# Blm – RecQ-like DNA helicase Blm, Drosophila melanogaster [Q9VGI8]

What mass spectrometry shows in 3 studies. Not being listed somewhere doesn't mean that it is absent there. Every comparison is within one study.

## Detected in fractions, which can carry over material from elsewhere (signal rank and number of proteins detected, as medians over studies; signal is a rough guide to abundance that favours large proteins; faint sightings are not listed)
embryo, nucleus; rank 810 of 3600 (1 study)

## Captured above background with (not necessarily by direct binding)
anti-GFP pull-downs from ovaries of transgenic Drosophila melanogaster flies | Hrp48-GFP pull-down vs GFP alone | quantified only in Hrp48 (n=3)
anti-GFP pull-downs from ovaries of transgenic Drosophila melanogaster flies | Vasa-GFP pull-down vs GFP alone | quantified only in Vasa (n=3)
oligo-dT polyA+ RNA pull-downs from Drosophila S2 cells | UV crosslinked vs non-crosslinked | quantified only in UV (n=3)